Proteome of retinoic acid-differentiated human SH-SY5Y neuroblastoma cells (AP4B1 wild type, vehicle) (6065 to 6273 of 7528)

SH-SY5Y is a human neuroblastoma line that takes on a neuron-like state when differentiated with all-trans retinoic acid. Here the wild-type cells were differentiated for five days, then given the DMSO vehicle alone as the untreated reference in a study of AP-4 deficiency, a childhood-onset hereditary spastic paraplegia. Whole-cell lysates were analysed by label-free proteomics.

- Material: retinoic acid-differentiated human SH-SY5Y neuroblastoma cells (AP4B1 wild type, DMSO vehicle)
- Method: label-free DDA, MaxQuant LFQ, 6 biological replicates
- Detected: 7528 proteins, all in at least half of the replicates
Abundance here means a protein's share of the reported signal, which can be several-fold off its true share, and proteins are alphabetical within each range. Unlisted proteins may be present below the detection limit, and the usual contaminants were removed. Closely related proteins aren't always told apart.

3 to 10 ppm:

| Gene | Protein |
| --- | --- |
| ABCC10 | ATP-binding cassette sub-family C member 10 |
| AIG1 | Androgen-induced gene 1 protein |
| AK6 | Adenylate kinase isoenzyme 6 |
| ALG10B/ALG10 | Dol-P-Glc:Glc(2)Man(9)GlcNAc(2)-PP-Dol alpha-1,2-glucosyltransferase |
| ALS2 | Alsin |
| AMFR | E3 ubiquitin-protein ligase AMFR |
| AMMECR1L | AMMECR1-like protein |
| ANKRD11 | Ankyrin repeat domain-containing protein 11 |
| ANKRD46 | Ankyrin repeat domain-containing protein 46 |
| APPBP2 | Amyloid protein-binding protein 2 |
| ASAP3 | Arf-GAP with SH3 domain, ANK repeat and PH domain-containing protein 3 |
| ATF1 | Cyclic AMP-dependent transcription factor ATF-1 |
| ATG101 | Autophagy-related protein 101 |
| BAALC | Brain and acute leukemia cytoplasmic protein |
| BLTP3B | Bridge-like lipid transfer protein family member 3B |
| BMPR2 | Bone morphogenetic protein receptor type-2 |
| BNIP3L | BCL2/adenovirus E1B 19 kDa protein-interacting protein 3-like |
| BOLA3 | BolA-like protein 3 |
| BTBD2 | BTB/POZ domain-containing protein 2 |
| CARD19 | Caspase recruitment domain-containing protein 19 |
| CD9 | CD9 antigen |
| CDCA5 | Sororin |
| CDK11A | Cyclin-dependent kinase 11A |
| CEBPG | CCAAT/enhancer-binding protein gamma |
| CERK | Ceramide kinase |
| CFAP97 | Cilia- and flagella-associated protein 97 |
| CLASRP | CLK4-associating serine/arginine rich protein |
| CLCN3 | H(+)/Cl(-) exchange transporter 3 |
| CLCN4 | H(+)/Cl(-) exchange transporter 4 |
| COQ8B | Atypical kinase COQ8B, mitochondrial |
| CORO2A | Coronin-2A |
| CPEB2/CPEB3 | Cytoplasmic polyadenylation element-binding protein 2 |
| CRYM | Ketimine reductase mu-crystallin |
| CWC25 | Pre-mRNA-splicing factor CWC25 homolog |
| DFFB | DNA fragmentation factor subunit beta |
| DMWD | Dystrophia myotonica WD repeat-containing protein |
| DNAJB12 | DnaJ homolog subfamily B member 12 |
| DNAL1 | Dynein axonemal light chain 1 |
| DPY19L4 | Probable C-mannosyltransferase DPY19L4 |
| DSTYK | Dual serine/threonine and tyrosine protein kinase |
| E2F4 | Transcription factor E2F4 |
| ECE1 | Endothelin-converting enzyme 1 |
| EHHADH | Peroxisomal bifunctional enzyme |
| ELP6 | Elongator complex protein 6 |
| ENGASE | Cytosolic endo-beta-N-acetylglucosaminidase |
| EXOG | Nuclease EXOG, mitochondrial |
| FAHD2A/FAHD2B | Oxaloacetate tautomerase FAHD2A, mitochondrial |
| FAIM | Fas apoptotic inhibitory molecule 1 |
| FAM117B | Protein FAM117B |
| FAM193A | Protein FAM193A |
| FANCL | E3 ubiquitin-protein ligase FANCL |
| FBXL12 | F-box/LRR-repeat protein 12 |
| FBXL19 | F-box/LRR-repeat protein 19 |
| FCHSD2 | F-BAR and double SH3 domains protein 2 |
| FHIP2B | FHF complex subunit HOOK-interacting protein 2B |
| FRA10AC1 | Protein FRA10AC1 |
| GATA4 | Transcription factor GATA-4 |
| GCAT | 2-amino-3-ketobutyrate coenzyme A ligase, mitochondrial |
| GDF15 | Growth/differentiation factor 15 |
| GFOD2 | Glucose-fructose oxidoreductase domain-containing protein 2 |
| GGCX | Vitamin K-dependent gamma-carboxylase |
| GIPC1 | PDZ domain-containing protein GIPC1 |
| GNB1L | Guanine nucleotide-binding protein subunit beta-like protein 1 |
| GNPDA2 | Glucosamine-6-phosphate deaminase 2 |
| HDAC7 | Histone deacetylase 7 |
| HERC5 | E3 ISG15--protein ligase HERC5 |
| HIVEP1 | Zinc finger protein 40 |
| HMBOX1 | Homeobox-containing protein 1 |
| HPS3 | BLOC-2 complex member HPS3 |
| IFT122 | Intraflagellar transport protein 122 homolog |
| IFT140 | Intraflagellar transport protein 140 homolog |
| ILRUN | Protein ILRUN |
| INCENP | Inner centromere protein |
| ING3 | Inhibitor of growth protein 3 |
| IRAK1 | Interleukin-1 receptor-associated kinase 1 |
| ITCH | E3 ubiquitin-protein ligase Itchy homolog |
| ITFG2 | KICSTOR complex protein ITFG2 |
| ITGA3 | Integrin alpha-3 |
| ITGB1BP1 | Integrin beta-1-binding protein 1 |
| JUNB | Transcription factor JunB |
| KAT5 | Histone acetyltransferase KAT5 |
| KATNA1 | Katanin p60 ATPase-containing subunit A1 |
| KBTBD6 | Kelch repeat and BTB domain-containing protein 6 |
| KDM5C | Lysine-specific demethylase 5C |
| KHK | Ketohexokinase |
| KIF20B | Kinesin-like protein KIF20B |
| KIF3C | Kinesin-like protein KIF3C |
| KLHL22 | Kelch-like protein 22 |
| KRI1 | Protein KRI1 homolog |
| LOXL2 | Lysyl oxidase homolog 2 |
| LRRC8B | Volume-regulated anion channel subunit LRRC8B |
| MCUR1 | Mitochondrial calcium uniporter regulator 1 |
| MED18 | Mediator of RNA polymerase II transcription subunit 18 |
| MED31 | Mediator of RNA polymerase II transcription subunit 31 |
| MEF2D | Myocyte-specific enhancer factor 2D |
| MGRN1 | E3 ubiquitin-protein ligase MGRN1 |
| MOSPD3 | Motile sperm domain-containing protein 3 |
| MRAS | Ras-related protein M-Ras |
| MRPL35 | Large ribosomal subunit protein bL35m |
| MSL1 | Male-specific lethal 1 homolog |
| MYH2 | Myosin-2 |
| NAA16 | N-alpha-acetyltransferase 16, NatA auxiliary subunit |
| NAA80 | N-alpha-acetyltransferase 80 |
| NAGLU | Alpha-N-acetylglucosaminidase |
| NCOA2 | Nuclear receptor coactivator 2 |
| NEIL2 | Endonuclease 8-like 2 |
| NKAPD1 | Uncharacterized protein NKAPD1 |
| NOCT | Nocturnin |
| NOL8 | Nucleolar protein 8 |
| NOTCH2 | Neurogenic locus notch homolog protein 2 |
| OPA3 | Optic atrophy 3 protein |
| OSBPL6 | Oxysterol-binding protein-related protein 6 |
| PDCD2L | Programmed cell death protein 2-like |
| PDE3B | cGMP-inhibited 3',5'-cyclic phosphodiesterase 3B |
| PDK2 | [Pyruvate dehydrogenase (acetyl-transferring)] kinase isozyme 2, mitochondrial |
| PHF12 | PHD finger protein 12 |
| PHKG2 | Phosphorylase b kinase gamma catalytic chain, liver/testis isoform |
| PIGH | Phosphatidylinositol N-acetylglucosaminyltransferase subunit H |
| PKNOX1 | Homeobox protein PKNOX1 |
| PLCD1 | 1-phosphatidylinositol 4,5-bisphosphate phosphodiesterase delta-1 |
| PLTP | Phospholipid transfer protein |
| PMS1 | PMS1 protein homolog 1 |
| POLR1F | DNA-directed RNA polymerase I subunit RPA43 |
| POMT1 | Protein O-mannosyl-transferase 1 |
| POMT2 | Protein O-mannosyl-transferase 2 |
| POT1 | Protection of telomeres protein 1 |
| PPP1R13L | RelA-associated inhibitor |
| PPTC7 | Protein phosphatase PTC7 homolog |
| PRKAB2 | 5'-AMP-activated protein kinase subunit beta-2 |
| PRKAR1B | cAMP-dependent protein kinase type I-beta regulatory subunit |
| PRKG1 | cGMP-dependent protein kinase 1 |
| PRMT6 | Protein arginine N-methyltransferase 6 |
| PRPF40B | Pre-mRNA-processing factor 40 homolog B |
| PTEN | Phosphatidylinositol 3,4,5-trisphosphate 3-phosphatase and dual-specificity protein phosphatase PTEN |
| RAB36 | Ras-related protein Rab-36 |
| RAD17 | Cell cycle checkpoint protein RAD17 |
| RALGPS2 | Ras-specific guanine nucleotide-releasing factor RalGPS2 |
| RBKS | Ribokinase |
| RERE | Arginine-glutamic acid dipeptide repeats protein |
| RIOK3 | Serine/threonine-protein kinase RIO3 |
| RLIG1 | RNA ligase 1 |
| RMI1 | RecQ-mediated genome instability protein 1 |
| RMND5B | E3 ubiquitin-protein transferase RMND5B |
| SCO2 | Protein SCO2 homolog, mitochondrial |
| SELENOM | Selenoprotein M |
| SENP1 | Sentrin-specific protease 1 |
| SEPHS2 | Selenide, water dikinase 2 |
| SH3BP4 | SH3 domain-binding protein 4 |
| SHARPIN | Sharpin |
| SIRT3 | NAD-dependent protein deacetylase sirtuin-3, mitochondrial |
| SLC18A3 | Vesicular acetylcholine transporter |
| SLC25A36 | Solute carrier family 25 member 36 |
| SLC2A1 | Solute carrier family 2, facilitated glucose transporter member 1 |
| SLC30A6 | Zinc transporter 6 |
| SLC35B1 | Solute carrier family 35 member B1 |
| SLC44A5 | Choline transporter-like protein 5 |
| SMARCAL1 | SWI/SNF-related matrix-associated actin-dependent regulator of chromatin subfamily A-like protein 1 |
| SMYD2 | N-lysine methyltransferase SMYD2 |
| SNX29 | Sorting nexin-29 |
| SPATA20 | Spermatogenesis-associated protein 20 |
| SRXN1 | Sulfiredoxin-1 |
| ST6GALNAC3 | Alpha-N-acetylgalactosaminide alpha-2,6-sialyltransferase 3 |
| SVIL | Supervillin |
| SYPL1 | Synaptophysin-like protein 1 |
| TAF11 | Transcription initiation factor TFIID subunit 11 |
| TAPT1 | Transmembrane anterior posterior transformation protein 1 homolog |
| TARS3 | Threonine--tRNA ligase 2, cytoplasmic |
| TBC1D7 | TBC1 domain family member 7 |
| TDG | G/T mismatch-specific thymine DNA glycosylase |
| TGS1 | Trimethylguanosine synthase |
| TLCD3B | Ceramide synthase |
| TM2D3 | TM2 domain-containing protein 3 |
| TMCC1 | Transmembrane and coiled-coil domains protein 1 |
| TMEM259 | Membralin |
| TMEM87B | Transmembrane protein 87B |
| TNK2 | Activated CDC42 kinase 1 |
| TPRG1L | Tumor protein p63-regulated gene 1-like protein |
| TRAPPC2B/TRAPPC2 | Trafficking protein particle complex subunit 2B |
| TSPYL4 | Testis-specific Y-encoded-like protein 4 |
| TUB | Tubby protein homolog |
| TUT1 | Speckle targeted PIP5K1A-regulated poly(A) polymerase |
| TWNK | Twinkle mtDNA helicase |
| TXNL4B | Thioredoxin-like protein 4B |
| TYW1/TYW1B | S-adenosyl-L-methionine-dependent tRNA 4-demethylwyosine synthase TYW1 |
| UBE3B | Ubiquitin-protein ligase E3B |
| UCK1 | Uridine-cytidine kinase 1 |
| UCKL1 | Uridine-cytidine kinase-like 1 |
| UIMC1 | BRCA1-A complex subunit RAP80 |
| URM1 | Ubiquitin-related modifier 1 |
| USE1 | Vesicle transport protein USE1 |
| USP3 | Ubiquitin carboxyl-terminal hydrolase 3 |
| USP42 | Ubiquitin carboxyl-terminal hydrolase 42 |
| VMA21 | Vacuolar ATPase assembly integral membrane protein VMA21 |
| VPS54 | Vacuolar protein sorting-associated protein 54 |
| VRK3 | Serine/threonine-protein kinase VRK3 |
| WDR89 | WD repeat-containing protein 89 |
| WIPF1 | WAS/WASL-interacting protein family member 1 |
| XKR7 | XK-related protein 7 |
| YTHDC2 | 3'-5' RNA helicase YTHDC2 |
| ZBED3 | Zinc finger BED domain-containing protein 3 |
| ZBTB10 | Zinc finger and BTB domain-containing protein 10 |
| ZBTB21 | Zinc finger and BTB domain-containing protein 21 |
| ZC4H2 | Zinc finger C4H2 domain-containing protein |
| ZFX/ZFY | Zinc finger X-chromosomal protein |
| ZMAT3 | Zinc finger matrin-type protein 3 |
| ZNF143 | Zinc finger protein 143 |
| ZNF3 | Zinc finger protein 3 |
| ZNF608 | Zinc finger protein 608 |
| ZSCAN25 | Zinc finger and SCAN domain-containing protein 25 |